**Chronic restraint stress and the mouse hippocampal proteome on a control diet**

Adult male C57BL/6 mice on a control diet for 20 weeks were placed in restraint for 2 hours a day over the final 2 weeks, then compared with unstressed mice on the same diet. This restraint paradigm produces anxiety-like behaviour. Hippocampal proteins were measured by label-free mass spectrometry using spectral-count (emPAI) estimates.

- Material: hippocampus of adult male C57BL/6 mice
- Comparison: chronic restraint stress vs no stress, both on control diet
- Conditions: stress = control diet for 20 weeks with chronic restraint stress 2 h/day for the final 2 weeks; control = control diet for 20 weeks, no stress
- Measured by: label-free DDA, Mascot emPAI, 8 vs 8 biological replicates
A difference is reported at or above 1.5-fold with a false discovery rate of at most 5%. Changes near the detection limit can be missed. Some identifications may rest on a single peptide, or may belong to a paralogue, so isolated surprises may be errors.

Of 1412 proteins compared, 5 were higher and 3 lower in “stress” than in “control”.

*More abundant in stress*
gene	name	fold	replicates_agreeing	q
Eif3a	Eukaryotic translation initiation factor 3 subunit A	2.8×	7/7	0.009
Nrxn3	Neurexin-3	2.5×	2/2	0.0003
Hnrnpa0	Heterogeneous nuclear ribonucleoprotein A0	2.1×	8/8	0.007
Hnrnpa2b1	Heterogeneous nuclear ribonucleoproteins A2/B1	2×	8/8	0.04

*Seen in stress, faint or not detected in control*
gene_name	description	replicates_detected
Ppib	Peptidyl-prolyl cis-trans isomerase B	7/8

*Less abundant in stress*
gene_name	name	fold	replicates_agreeing	q
Dbi	Acyl-CoA-binding protein	2.2×	8/8	0.0003

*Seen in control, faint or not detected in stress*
gene	protein_name	replicates_detected
Atp5f1e	ATP synthase F(1) complex subunit epsilon, mitochondrial	7/8
Dnajb2	DnaJ homolog subfamily B member 2	8/8

A handful of proteins shifted. Stress raised the RNA-binding proteins hnRNP A0 and A2/B1, the translation initiation factor subunit eIF3a and neurexin-3, and lowered acyl-CoA-binding protein (Dbi, also called diazepam-binding inhibitor, an endogenous modulator of GABA-A receptors). Spectral-count estimates for proteins seen with few spectra are noisy, so the single-protein changes should be read with caution.